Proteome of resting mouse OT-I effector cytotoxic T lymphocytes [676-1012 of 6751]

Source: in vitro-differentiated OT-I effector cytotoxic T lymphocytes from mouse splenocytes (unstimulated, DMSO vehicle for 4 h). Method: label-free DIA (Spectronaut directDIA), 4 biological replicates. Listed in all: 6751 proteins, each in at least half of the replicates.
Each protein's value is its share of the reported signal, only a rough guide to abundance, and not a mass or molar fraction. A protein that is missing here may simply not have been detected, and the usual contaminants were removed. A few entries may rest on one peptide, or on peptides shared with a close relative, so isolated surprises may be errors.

Vesicular integral-membrane protein VIP36 (Lman2) [Q9DBH5]: 200 ppm; Protein RRP5 homolog (Pdcd11) [Q6NS46]: 200 ppm; Sarcoplasmic/endoplasmic reticulum calcium ATPase 3 (Atp2a3) [Q64518]: 200 ppm; Purine nucleoside phosphorylase (Pnp) [P23492]: 200 ppm; Eukaryotic translation initiation factor 3 subunit F (Eif3f) [Q9DCH4]: 200 ppm; DNA mismatch repair protein Msh6 (Msh6) [P54276]: 200 ppm; Sorcin (Sri) [Q6P069]: 200 ppm; NSFL1 cofactor p47 (Nsfl1c) [Q9CZ44]: 200 ppm; Aminoacyl tRNA synthase complex-interacting multifunctional protein 2 (Aimp2) [Q8R010]: 200 ppm; DNA topoisomerase 1 (Top1) [Q04750]: 200 ppm; Nuclear receptor corepressor 1 (Ncor1) [Q60974]: 200 ppm; Eukaryotic translation initiation factor 6 (Eif6) [O55135]: 200 ppm; Tryptophan--tRNA ligase, cytoplasmic (Wars1) [P32921]: 200 ppm; Eukaryotic translation initiation factor 4H (Eif4h) [Q9WUK2]: 200 ppm; U2 small nuclear ribonucleoprotein A' (Snrpa1) [P57784]: 200 ppm; Replication protein A 70 kDa DNA-binding subunit (Rpa1) [Q8VEE4]: 200 ppm; RNA-binding protein 39 (Rbm39) [Q8VH51]: 200 ppm; Calcyclin-binding protein (Cacybp) [Q9CXW3]: 200 ppm; Coronin-7 (Coro7) [Q9D2V7]: 200 ppm; Microtubule-associated protein RP/EB family member 1 (Mapre1) [Q61166]: 200 ppm; cAMP-dependent protein kinase type I-alpha regulatory subunit (Prkar1a) [Q9DBC7]: 200 ppm; Protein SGT1 homolog (Sugt1) [Q9CX34]: 200 ppm; Ral GTPase-activating protein subunit alpha-2 (Ralgapa2) [A3KGS3]: 200 ppm; ATP synthase F(0) complex subunit f, mitochondrial (Atp5mf) [P56135]: 200 ppm; Serine-threonine kinase receptor-associated protein (Strap) [Q9Z1Z2]: 200 ppm; Signal recognition particle subunit SRP72 (Srp72) [F8VQC1]: 200 ppm.
Long-chain-fatty-acid--CoA ligase 4 (Acsl4) [Q9QUJ7]: 190 ppm; Activator of 90 kDa heat shock protein ATPase homolog 1 (Ahsa1) [Q8BK64]: 190 ppm; Cytochrome b-c1 complex subunit 2, mitochondrial (Uqcrc2) [Q9DB77]: 190 ppm; Dynamin-2 (Dnm2) [P39054]: 190 ppm; Peptidyl-prolyl cis-trans isomerase FKBP5 (Fkbp5) [Q64378]: 190 ppm; Ubiquitin carboxyl-terminal hydrolase 14 (Usp14) [Q9JMA1]: 190 ppm; Dipeptidyl peptidase 3 (Dpp3) [Q99KK7]: 190 ppm; Guanine nucleotide-binding protein G(I)/G(S)/G(T) subunit beta-2 (Gnb2) [P62880]: 190 ppm; Protein CDV3 (Cdv3) [Q4VAA2]: 190 ppm; Acetoacetyl-CoA synthetase (Aacs) [Q9D2R0]: 190 ppm; Cytosol aminopeptidase (Lap3) [Q9CPY7]: 190 ppm; Ornithine aminotransferase, mitochondrial (Oat) [P29758]: 190 ppm; Translocon-associated protein subunit alpha (Ssr1) [Q9CY50]: 190 ppm; WAS/WASL-interacting protein family member 1 (Wipf1) [Q8K1I7]: 190 ppm; S-adenosylmethionine synthase isoform type-2 (Mat2a) [Q3THS6]: 190 ppm; Formin-binding protein 1 (Fnbp1) [Q80TY0]: 190 ppm; Inositol monophosphatase 2 (Impa2) [Q91UZ5]: 190 ppm; Beta-adrenergic receptor kinase 1 (Grk2) [Q99MK8]: 190 ppm; Adenylate kinase 2, mitochondrial (Ak2) [Q9WTP6]: 190 ppm; Importin subunit alpha-1 (Kpna2) [P52293]: 190 ppm; Phosphatidylinositol transfer protein alpha isoform (Pitpna) [P53810]: 190 ppm; Ataxin-2-like protein (Atxn2l) [Q7TQH0]: 190 ppm; Elongin-B (Elob) [P62869]: 190 ppm; RNA-binding protein EWS (Ewsr1) [Q61545]: 190 ppm; Coatomer subunit delta (Arcn1) [Q5XJY5]: 190 ppm; Interleukin-2 receptor subunit alpha (Il2ra) [P01590]: 190 ppm.
Serine/threonine-protein kinase WNK1 (Wnk1) [P83741]: 180 ppm; Small ribosomal subunit protein eS27-like (Rps27l) [Q6ZWY3]: 180 ppm; Splicing factor 1 (Sf1) [Q64213]: 180 ppm; Acidic leucine-rich nuclear phosphoprotein 32 family member E (Anp32e) [P97822]: 180 ppm; Na(+)/H(+) exchange regulatory cofactor NHE-RF1 (Nherf1) [P70441]: 180 ppm; Engulfment and cell motility protein 1 (Elmo1) [Q8BPU7]: 180 ppm; Double-strand break repair protein MRE11 (Mre11) [Q61216]: 180 ppm; RAS protein activator like-3 (Rasal3) [Q8C2K5]: 180 ppm; 26S proteasome non-ATPase regulatory subunit 12 (Psmd12) [Q9D8W5]: 180 ppm; Cytoskeleton-associated protein 5 (Ckap5) [A2AGT5]: 180 ppm, found in 3 of 4; Ribonucleoprotein PTB-binding 1 (Raver1) [Q9CW46]: 180 ppm; ATP synthase F(1) complex subunit gamma, mitochondrial (Atp5f1c) [Q91VR2]: 180 ppm; Mesencephalic astrocyte-derived neurotrophic factor (Manf) [Q9CXI5]: 180 ppm; Lymphocyte activation gene 3 protein (Lag3) [Q61790]: 180 ppm; Eukaryotic translation initiation factor 5 (Eif5) [P59325]: 180 ppm; Glycogen phosphorylase, liver form (Pygl) [Q9ET01]: 180 ppm; Ras GTPase-activating-like protein IQGAP2 (Iqgap2) [Q3UQ44]: 180 ppm; NPC intracellular cholesterol transporter 2 (Npc2) [Q9Z0J0]: 180 ppm; Very-long-chain enoyl-CoA reductase (Tecr) [Q9CY27]: 180 ppm; Eukaryotic translation initiation factor 4B (Eif4b) [Q8BGD9]: 180 ppm; CCR4-NOT transcription complex subunit 1 (Cnot1) [Q6ZQ08]: 180 ppm; CCHC-type zinc finger nucleic acid binding protein (Cnbp) [P53996]: 180 ppm; Thymosin beta-10 (Tmsb10) [Q6ZWY8]: 180 ppm; Acetyl-CoA acetyltransferase, cytosolic (Acat2) [Q8CAY6]: 180 ppm; ATP-dependent RNA helicase DDX18 (Ddx18) [Q8K363]: 170 ppm; N-alpha-acetyltransferase 15, NatA auxiliary subunit (Naa15) [Q80UM3]: 170 ppm.
Nucleoplasmin-3 (Npm3) [Q9CPP0]: 170 ppm; Nucleolar and coiled-body phosphoprotein 1 (Nolc1) [E9Q5C9]: 170 ppm; Proteasome subunit beta type-3 (Psmb3) [Q9R1P1]: 170 ppm; Cell cycle and apoptosis regulator protein 2 (Ccar2) [Q8VDP4]: 170 ppm; Vesicle-fusing ATPase (Nsf) [P46460]: 170 ppm; Proteasome adapter and scaffold protein ECM29 (Ecpas) [Q6PDI5]: 170 ppm; 3-ketoacyl-CoA thiolase, mitochondrial (Acaa2) [Q8BWT1]: 170 ppm; SWI/SNF complex subunit SMARCC1 (Smarcc1) [P97496]: 170 ppm; ATP-dependent 6-phosphofructokinase, muscle type (Pfkm) [P47857]: 170 ppm; Annexin A1 (Anxa1) [P10107]: 170 ppm; Heterogeneous nuclear ribonucleoprotein U-like protein 1 (Hnrnpul1) [Q8VDM6]: 170 ppm; Nucleoporin Nup37 (Nup37) [Q9CWU9]: 170 ppm; Eukaryotic translation initiation factor 3 subunit G (Eif3g) [Q9Z1D1]: 170 ppm; Eukaryotic translation initiation factor 3 subunit H (Eif3h) [Q91WK2]: 170 ppm; Pre-mRNA-splicing factor SPF27 (Bcas2) [Q9D287]: 170 ppm; Probable ATP-dependent RNA helicase DDX6 (Ddx6) [P54823]: 170 ppm; Glutaredoxin-3 (Glrx3) [Q9CQM9]: 170 ppm; Protein PRRC2C (Prrc2c) [Q3TLH4]: 170 ppm; Treacle protein (Tcof1) [O08784]: 170 ppm; Tyrosine-protein kinase CSK (Csk) [P41241]: 170 ppm; Caprin-1 (Caprin1) [Q60865]: 170 ppm; Lanosterol 14-alpha demethylase (Cyp51a1) [Q8K0C4]: 170 ppm; Small nuclear ribonucleoprotein Sm D1 (Snrpd1) [P62315]: 170 ppm; Large ribosomal subunit protein eL43 (Rpl37a) [P61514]: 170 ppm; Voltage-gated potassium channel subunit beta-2 (Kcnab2) [P62482]: 170 ppm; Volume-regulated anion channel subunit LRRC8C (Lrrc8c) [Q8R502]: 170 ppm.
Eukaryotic translation initiation factor 3 subunit M (Eif3m) [Q99JX4]: 170 ppm; Pyruvate dehydrogenase E1 component subunit alpha, somatic form, mitochondrial (Pdha1) [P35486]: 170 ppm; Mitogen-activated protein kinase 1 (Mapk1) [P63085]: 170 ppm; Calpain-1 catalytic subunit (Capn1) [O35350]: 170 ppm; Coiled-coil domain-containing protein 88B (Ccdc88b) [Q4QRL3]: 170 ppm; Transcription elongation factor SPT5 (Supt5h) [O55201]: 170 ppm; Cysteine--tRNA ligase, cytoplasmic (Cars1) [Q9ER72]: 170 ppm; DNA excision repair protein ERCC-6-like (Ercc6l) [Q8BHK9]: 170 ppm; 2'-5'-oligoadenylate synthase 3 (Oas3) [Q8VI93]: 170 ppm; Phenylalanine--tRNA ligase alpha subunit (Farsa) [Q8C0C7]: 160 ppm; Protein FAM162A (Fam162a) [Q9D6U8]: 160 ppm; Ras-related protein Rab-2A (Rab2a) [P53994]: 160 ppm; V-type proton ATPase catalytic subunit A (Atp6v1a) [P50516]: 160 ppm; Vacuolar protein sorting-associated protein 35 (Vps35) [Q9EQH3]: 160 ppm; Annexin A11 (Anxa11) [P97384]: 160 ppm; Protein NDRG1 (Ndrg1) [Q62433]: 160 ppm; Cytochrome c oxidase subunit 4 isoform 1, mitochondrial (Cox4i1) [P19783]: 160 ppm; [F-actin]-monooxygenase MICAL1 (Mical1) [Q8VDP3]: 160 ppm; Testin (Tes) [P47226]: 160 ppm; Eukaryotic peptide chain release factor GTP-binding subunit ERF3A (Gspt1) [Q8R050]: 160 ppm; 28S rRNA (cytosine-C(5))-methyltransferase (Nop2) [Q922K7]: 160 ppm; N-acylneuraminate cytidylyltransferase (Cmas) [Q99KK2]: 160 ppm; Mitochondrial import receptor subunit TOM34 (Tomm34) [Q9CYG7]: 160 ppm; Glyoxalase domain-containing protein 4 (Glod4) [Q9CPV4]: 160 ppm; DNA-binding protein SATB1 (Satb1) [Q60611]: 160 ppm; V-type proton ATPase subunit B, brain isoform (Atp6v1b2) [P62814]: 160 ppm.
Flap endonuclease 1 (Fen1) [P39749]: 160 ppm; Serine/threonine-protein phosphatase 6 regulatory ankyrin repeat subunit B (Ankrd44) [B2RXR6]: 160 ppm; Glucose-6-phosphate 1-dehydrogenase X (G6pdx) [Q00612]: 160 ppm; DNA repair nuclease/redox regulator APEX1 (Apex1) [P28352]: 160 ppm; Proto-oncogene tyrosine-protein kinase LCK (Lck) [P06240]: 160 ppm; DNA-directed RNA polymerase II subunit RPB2 (Polr2b) [Q8CFI7]: 160 ppm; Plastin-3 (Pls3) [Q99K51]: 160 ppm; Heat shock 70 kDa protein 14 (Hspa14) [Q99M31]: 160 ppm; Glyoxylate reductase/hydroxypyruvate reductase (Grhpr) [Q91Z53]: 160 ppm; Serpin B6 (Serpinb6) [Q60854]: 160 ppm; Kynurenine--oxoglutarate transaminase 3 (Kyat3) [Q71RI9]: 160 ppm; LIM and SH3 domain protein 1 (Lasp1) [Q61792]: 160 ppm; Glutaredoxin-1 (Glrx) [Q9QUH0]: 160 ppm; Transmembrane emp24 domain-containing protein 9 (Tmed9) [Q99KF1]: 160 ppm; Apoptotic chromatin condensation inducer in the nucleus (Acin1) [Q9JIX8]: 160 ppm; AP-3 complex subunit beta-1 (Ap3b1) [Q9Z1T1]: 160 ppm; CTP synthase 1 (Ctps1) [P70698]: 160 ppm; Nuclear pore complex protein Nup133 (Nup133) [Q8R0G9]: 160 ppm; Polypyrimidine tract-binding protein 3 (Ptbp3) [Q8BHD7]: 160 ppm; Rotatin (Rttn) [Q8R4Y8]: 160 ppm; Non-SMC condensin I complex, subunit G (Ncapg) [E9PWG6]: 160 ppm; SH3 domain-containing kinase-binding protein 1 (Sh3kbp1) [Q8R550]: 160 ppm; Splicing factor 3A subunit 3 (Sf3a3) [Q9D554]: 160 ppm; Coatomer subunit gamma-1 (Copg1) [Q9QZE5]: 150 ppm; Pleckstrin homology domain-containing family F member 1 (Plekhf1) [Q3TB82]: 150 ppm; Microtubule-associated protein 4 (Map4) [P27546]: 150 ppm.
Ribonucleoside-diphosphate reductase subunit M2 (Rrm2) [P11157]: 150 ppm; Cytoplasmic dynein 1 light intermediate chain 1 (Dync1li1) [Q8R1Q8]: 150 ppm; Endoplasmic reticulum resident protein 44 (Erp44) [Q9D1Q6]: 150 ppm; ATP synthase peripheral stalk subunit b, mitochondrial (Atp5pb) [Q9CQQ7]: 150 ppm; Cytochrome c oxidase subunit 2 (Mtco2) [P00405]: 150 ppm; Exosome RNA helicase MTR4 (Mtrex) [Q9CZU3]: 150 ppm; Transcription elongation regulator 1 (Tcerg1) [Q8CGF7]: 150 ppm; Sodium/potassium-transporting ATPase subunit beta-3 (Atp1b3) [P97370]: 150 ppm; Sorting nexin-2 (Snx2) [Q9CWK8]: 150 ppm; Eukaryotic translation initiation factor 2 subunit 3, X-linked (Eif2s3x) [Q9Z0N1]: 150 ppm; Interleukin enhancer-binding factor 3 (Ilf3) [Q9Z1X4]: 150 ppm; Transformer-2 protein homolog beta (Tra2b) [P62996]: 150 ppm; 6-phosphogluconolactonase (Pgls) [Q9CQ60]: 150 ppm; Methylthioribose-1-phosphate isomerase (Mri1) [Q9CQT1]: 150 ppm; Signal recognition particle subunit SRP68 (Srp68) [Q8BMA6]: 150 ppm; Cell division cycle 5-like protein (Cdc5l) [Q6A068]: 150 ppm; Leucine-rich repeat flightless-interacting protein 1 (Lrrfip1) [Q3UZ39]: 150 ppm; Cyclin-dependent kinase inhibitor 1B (Cdkn1b) [P46414]: 150 ppm; Galectin-3-binding protein (Lgals3bp) [Q07797]: 150 ppm; Tyrosine-protein kinase BAZ1B (Baz1b) [Q9Z277]: 150 ppm; AP-2 complex subunit alpha-1 (Ap2a1) [P17426]: 150 ppm; Cytoplasmic FMR1-interacting protein 1 (Cyfip1) [Q7TMB8]: 150 ppm; Calpain small subunit 1 (Capns1) [O88456]: 150 ppm; EF-hand domain-containing protein D2 (Efhd2) [Q9D8Y0]: 150 ppm; Transforming protein RhoA (Rhoa) [Q9QUI0]: 150 ppm; Small ribosomal subunit protein uS19 (Rps15) [P62843]: 150 ppm.
ATP synthase F(0) complex subunit g, mitochondrial (Atp5mg) [Q9CPQ8]: 150 ppm; GTP-binding protein 4 (Gtpbp4) [Q99ME9]: 150 ppm; Hepatoma-derived growth factor (Hdgf) [P51859]: 150 ppm; Pro-interleukin-16 (Il16) [O54824]: 150 ppm; SAM and SH3 domain-containing protein 3 (Sash3) [Q8K352]: 150 ppm; Complement component 1 Q subcomponent-binding protein, mitochondrial (C1qbp) [O35658]: 150 ppm; Regulator of chromosome condensation (Rcc1) [Q8VE37]: 150 ppm; Ubiquitin-conjugating enzyme E2 K (Ube2k) [P61087]: 150 ppm; ATP-dependent RNA helicase DDX42 (Ddx42) [Q810A7]: 150 ppm; Annexin A7 (Anxa7) [Q07076]: 150 ppm; Lamin-B2 (Lmnb2) [P21619]: 150 ppm; Transcription elongation factor SPT6 (Supt6h) [Q62383]: 150 ppm; ATP synthase F(0) complex subunit e, mitochondrial (Atp5me) [Q06185]: 150 ppm; Rho guanine nucleotide exchange factor 2 (Arhgef2) [Q60875]: 150 ppm; Eukaryotic translation initiation factor 5B (Eif5b) [Q05D44]: 150 ppm; Rho GTPase-activating protein 45 (Arhgap45) [Q3TBD2]: 150 ppm; Cysteine-rich protein 1 (Crip1) [P63254]: 150 ppm; Golgi-associated plant pathogenesis-related protein 1 (Glipr2) [Q9CYL5]: 150 ppm; Pyruvate dehydrogenase E1 component subunit beta, mitochondrial (Pdhb) [Q9D051]: 150 ppm; Interferon-induced transmembrane protein 2 (Ifitm2) [Q99J93]: 150 ppm; Adenylosuccinate lyase (Adsl) [P54822]: 150 ppm; Transmembrane emp24 domain-containing protein 10 (Tmed10) [Q9D1D4]: 150 ppm; Prelamin-A/C (Lmna) [P48678]: 150 ppm; Isocitrate dehydrogenase (Idh3b) [Q91VA7]: 150 ppm; PDZ and LIM domain protein 1 (Pdlim1) [O70400]: 150 ppm; Mannosyl-oligosaccharide glucosidase (Mogs) [Q80UM7]: 140 ppm.
Protein PML (Pml) [Q60953]: 140 ppm; Protein transport protein Sec23B (Sec23b) [Q9D662]: 140 ppm; Enhancer of mRNA-decapping protein 4 (Edc4) [Q3UJB9]: 140 ppm; Telomere-associated protein RIF1 (Rif1) [Q6PR54]: 140 ppm; 5'(3')-deoxyribonucleotidase, cytosolic type (Nt5c) [Q9JM14]: 140 ppm; Serine/threonine-protein phosphatase PP1-alpha catalytic subunit (Ppp1ca) [P62137]: 140 ppm; Kinesin-1 heavy chain (Kif5b) [Q61768]: 140 ppm; DnaJ homolog subfamily A member 1 (Dnaja1) [P63037]: 140 ppm; Enhancer of rudimentary homolog (Erh) [P84089]: 140 ppm; Mitotic checkpoint protein BUB3 (Bub3) [Q9WVA3]: 140 ppm; SEC24 related gene family, member C (S. cerevisiae), isoform CRA_a (Sec24c) [G3X972]: 140 ppm; Proteasome subunit beta type-10 (Psmb10) [O35955]: 140 ppm; TBC1 domain family member 1 (Tbc1d1) [Q60949]: 140 ppm; Serine/threonine-protein phosphatase 2B catalytic subunit beta isoform (Ppp3cb) [P48453]: 140 ppm; Sister chromatid cohesion protein PDS5 homolog B (Pds5b) [Q4VA53]: 140 ppm; Protein CREG1 (Creg1) [O88668]: 140 ppm; N-acetylneuraminate-9-phosphate synthase (Nans) [Q99J77]: 140 ppm; Condensin complex subunit 2 (Ncaph) [Q8C156]: 140 ppm; Ras-related protein Rab-5A (Rab5a) [Q9CQD1]: 140 ppm; ATP-binding cassette sub-family F member 2 (Abcf2) [Q99LE6]: 140 ppm; Small nuclear ribonucleoprotein G (Snrpg) [P62309]: 140 ppm; Syntaxin-binding protein 2 (Stxbp2) [Q64324]: 140 ppm; Leucine-rich repeat-containing protein 47 (Lrrc47) [Q505F5]: 140 ppm; Tyrosine-protein phosphatase non-receptor type 1 (Ptpn1) [P35821]: 140 ppm; Heat shock 70 kDa protein 1-like (Hspa1l) [P16627]: 140 ppm; Ubiquitin-associated protein 2-like (Ubap2l) [Q80X50]: 140 ppm.
Protein-glutamine gamma-glutamyltransferase 2 (Tgm2) [P21981]: 140 ppm; GTPase, IMAP family member 7 (Gimap7) [Q8R379]: 140 ppm; Mitochondrial carrier homolog 2 (Mtch2) [Q791V5]: 140 ppm; Cytochrome b-c1 complex subunit 1, mitochondrial (Uqcrc1) [Q9CZ13]: 140 ppm; Protein LYRIC (Mtdh) [Q80WJ7]: 140 ppm; Histone-binding protein RBBP7 (Rbbp7) [Q60973]: 140 ppm; Recombining binding protein suppressor of hairless (Rbpj) [P31266]: 140 ppm; Interleukin enhancer-binding factor 2 (Ilf2) [Q9CXY6]: 140 ppm; Choline/ethanolaminephosphotransferase 1 (Cept1) [Q8BGS7]: 140 ppm; STE20/SPS1-related proline-alanine-rich protein kinase (Stk39) [Q9Z1W9]: 140 ppm; Signal peptidase complex subunit 2 (Spcs2) [Q9CYN2]: 140 ppm; Heterogeneous nuclear ribonucleoprotein D-like (Hnrnpdl) [Q9Z130]: 130 ppm; E3 ubiquitin-protein ligase UBR4 (Ubr4) [A2AN08]: 130 ppm, found in 3 of 4; DNA dC->dU-editing enzyme APOBEC-3 (Apobec3) [Q99J72]: 130 ppm; Mitochondrial 2-oxoglutarate/malate carrier protein (Slc25a11) [Q9CR62]: 130 ppm; Signal transducer and activator of transcription 5B (Stat5b) [P42232]: 130 ppm; Aldo-keto reductase family 1 member A1 (Akr1a1) [Q9JII6]: 130 ppm; Protein transport protein Sec23A (Sec23a) [Q01405]: 130 ppm; Serine/threonine-protein kinase VRK1 (Vrk1) [Q80X41]: 130 ppm; Serine/arginine-rich splicing factor 6 (Srsf6) [Q3TWW8]: 130 ppm; Insulin-degrading enzyme (Ide) [Q9JHR7]: 130 ppm; Signal recognition particle subunit SRP54 (Srp54) [P14576]: 130 ppm; Ena/VASP-like protein (Evl) [P70429]: 130 ppm; Very-long-chain 3-oxoacyl-CoA reductase (Hsd17b12) [O70503]: 130 ppm; Ubiquitin thioesterase OTUB1 (Otub1) [Q7TQI3]: 130 ppm; Protein phosphatase 1 regulatory subunit 7 (Ppp1r7) [Q3UM45]: 130 ppm.
Leukocyte elastase inhibitor (Serpinb9) [O08797]: 130 ppm; Actin nucleation-promoting factor WAS (Was) [P70315]: 130 ppm; Adenylosuccinate synthetase isozyme 2 (Adss2) [P46664]: 130 ppm; SWI/SNF-related matrix-associated actin-dependent regulator of chromatin subfamily A member 4 (Smarca4) [Q3TKT4]: 130 ppm; Septin-2 (Septin2) [P42208]: 130 ppm; Dedicator of cytokinesis protein 10 (Dock10) [Q8BZN6]: 130 ppm; Constitutive coactivator of PPAR-gamma-like protein 1 (FAM120A) [Q6A0A9]: 130 ppm; Transducin beta-like protein 3 (Tbl3) [Q8C4J7]: 130 ppm; E3 ubiquitin-protein ligase HUWE1 (Huwe1) [Q7TMY8]: 130 ppm; Putative RNA-binding protein Luc7-like 2 (Luc7l2) [Q7TNC4]: 130 ppm; Coronin-1C (Coro1c) [Q9WUM4]: 130 ppm; Dihydropyrimidinase-related protein 1 (Crmp1) [P97427]: 130 ppm; Dihydrolipoyllysine-residue acetyltransferase component of pyruvate dehydrogenase complex, mitochondrial (Dlat) [Q8BMF4]: 130 ppm; Electrogenic aspartate/glutamate antiporter SLC25A12, mitochondrial (Slc25a12) [Q8BH59]: 130 ppm; Dynactin subunit 2 (Dctn2) [Q99KJ8]: 130 ppm; DnaJ homolog subfamily B member 11 (Dnajb11) [Q99KV1]: 130 ppm; T-cell-specific guanine nucleotide triphosphate-binding protein 2 (Tgtp2/Tgtp1) [Q3T9E4]: 130 ppm; AT-rich interactive domain-containing protein 1A (Arid1a) [A2BH40]: 130 ppm, found in 3 of 4; Aminopeptidase B (Rnpep) [Q8VCT3]: 130 ppm; Xaa-Pro aminopeptidase 1 (Xpnpep1) [Q6P1B1]: 130 ppm; Dolichyl-diphosphooligosaccharide--protein glycosyltransferase subunit STT3A (Stt3a) [P46978]: 130 ppm; WD40 repeat-containing protein SMU1 (Smu1) [Q3UKJ7]: 130 ppm; Dual specificity mitogen-activated protein kinase kinase 1 (Map2k1) [P31938]: 130 ppm; AP-2 complex subunit mu (Ap2m1) [P84091]: 130 ppm; Alkyldihydroxyacetonephosphate synthase, peroxisomal (Agps) [Q8C0I1]: 130 ppm; Protein mago nashi homolog (Magoh) [P61327]: 130 ppm.
GRB2-related adaptor protein 2 (Grap2) [O89100]: 130 ppm; ETS domain-containing protein Elk-4 (Elk4) [P41158]: 130 ppm; Transcription elongation factor A protein 1 (Tcea1) [P10711]: 130 ppm; Inositol-3-phosphate synthase 1 (Isyna1) [Q9JHU9]: 130 ppm; Cation-independent mannose-6-phosphate receptor (Igf2r) [Q07113]: 130 ppm; Reticulon-4 (Rtn4) [Q99P72]: 130 ppm; Granzyme C (Gzmc) [P08882]: 130 ppm; 26S proteasome non-ATPase regulatory subunit 8 (Psmd8) [Q9CX56]: 130 ppm; Ras-related protein Rab-14 (Rab14) [Q91V41]: 130 ppm; Dihydrolipoyl dehydrogenase, mitochondrial (Dld) [O08749]: 130 ppm; Guanylate-binding protein 7 (Gbp7) [Q91Z40]: 130 ppm; Cleavage and polyadenylation specificity factor subunit 5 (Nudt21) [Q9CQF3]: 130 ppm; 26S proteasome non-ATPase regulatory subunit 4 (Psmd4) [O35226]: 130 ppm; Arf-GAP with coiled-coil, ANK repeat and PH domain-containing protein 1 (Acap1) [Q8K2H4]: 130 ppm; Eukaryotic translation initiation factor 3 subunit J-A (Eif3j1) [Q3UGC7]: 130 ppm; Annexin A4 (Anxa4) [P97429]: 130 ppm; Ubiquitin-like modifier-activating enzyme 6 (Uba6) [Q8C7R4]: 120 ppm; 26S proteasome non-ATPase regulatory subunit 14 (Psmd14) [O35593]: 120 ppm; Ubiquitin carboxyl-terminal hydrolase isozyme L5 (Uchl5) [Q9WUP7]: 120 ppm; Dipeptidyl peptidase 4 (Dpp4) [P28843]: 120 ppm; Zinc finger CCCH-type antiviral protein 1 (Zc3hav1) [Q3UPF5]: 120 ppm; Aldehyde dehydrogenase, mitochondrial (Aldh2) [P47738]: 120 ppm; Cytochrome c oxidase subunit 6C (Cox6c) [Q9CPQ1]: 120 ppm; DAZ-associated protein 1 (Dazap1) [Q9JII5]: 120 ppm; Protein transport protein Sec61 subunit alpha isoform 1 (Sec61a1) [P61620]: 120 ppm; ATPase family AAA domain-containing protein 3A (Atad3a) [Q925I1]: 120 ppm.
Muskelin (Mkln1) [O89050]: 120 ppm; Pre-mRNA-processing factor 6 (Prpf6) [Q91YR7]: 120 ppm; Protein S100-A4 (S100a4) [P07091]: 120 ppm; ATP-dependent RNA helicase DDX19A (Ddx19a) [Q61655]: 120 ppm; 3-hydroxyacyl-CoA dehydrogenase type-2 (Hsd17b10) [O08756]: 120 ppm; Catalase (Cat) [P24270]: 120 ppm; Bleomycin hydrolase (Blmh) [Q8R016]: 120 ppm; Ras suppressor protein 1 (Rsu1) [Q01730]: 120 ppm; Neurobeachin-like protein 2 (Nbeal2) [Q6ZQA0]: 120 ppm; cAMP-regulated phosphoprotein 19 (Arpp19) [P56212]: 120 ppm; EH domain-containing protein 1 (Ehd1) [Q9WVK4]: 120 ppm; U2 snRNP-associated SURP motif-containing protein (U2surp) [Q6NV83]: 120 ppm; AP-1 complex subunit beta-1 (Ap1b1) [O35643]: 120 ppm; Dihydrofolate reductase (Dhfr) [P00375]: 120 ppm; Nuclear pore complex protein Nup214 (Nup214) [Q80U93]: 120 ppm; Obg-like ATPase 1 (Ola1) [Q9CZ30]: 120 ppm; Glia maturation factor gamma (Gmfg) [Q9ERL7]: 120 ppm; Ribosomal protein S6 kinase alpha-3 (Rps6ka3) [P18654]: 120 ppm; Nuclear pore complex protein Nup85 (Nup85) [Q8R480]: 120 ppm; 26S proteasome non-ATPase regulatory subunit 7 (Psmd7) [P26516]: 120 ppm; E3 ubiquitin-protein ligase UHRF1 (Uhrf1) [Q8VDF2]: 120 ppm; UDP-N-acetylglucosamine--peptide N-acetylglucosaminyltransferase 110 kDa subunit (Ogt) [Q8CGY8]: 120 ppm; Serine hydroxymethyltransferase, cytosolic (Shmt1) [P50431]: 120 ppm; Dynamin-1-like protein (Dnm1l) [Q8K1M6]: 120 ppm; Polyadenylate-binding protein 2 (Pabpn1) [Q8CCS6]: 120 ppm.